# SPCC16C4.10 Probable 6-phosphogluconolactonase, Schizosaccharomyces pombe

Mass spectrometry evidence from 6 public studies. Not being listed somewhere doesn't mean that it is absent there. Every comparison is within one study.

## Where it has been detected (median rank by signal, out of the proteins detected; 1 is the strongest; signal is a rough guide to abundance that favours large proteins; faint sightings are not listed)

cultured cells: rank 460 of 1800 (4 studies, 390 to 560)

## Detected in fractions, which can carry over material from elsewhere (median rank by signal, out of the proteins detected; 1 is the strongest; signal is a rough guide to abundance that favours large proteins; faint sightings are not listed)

cultured cells, culture medium: rank 520 of 2800 (1 study)

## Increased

phosphate-free medium for 8 h vs before starvation, in Schizosaccharomyces pombe whole-cell lysates: 1.4×
phosphate-free medium for 12 h vs before starvation, in Schizosaccharomyces pombe whole-cell lysates: 1.5×
phosphate-free medium for 24 h vs before starvation, in Schizosaccharomyces pombe whole-cell lysates: 1.5×
phosphate starvation for 12 h vs phosphate-replete medium, in culture medium of Schizosaccharomyces pombe cells grown in defined synthetic medium for 12 h: 5.2× (n=3)

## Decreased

thiamine (6 h, slp1 repression) vs 0 h, in fission yeast p41-nmt1:slp1 cells grown in EMM: 1.7× (n=4)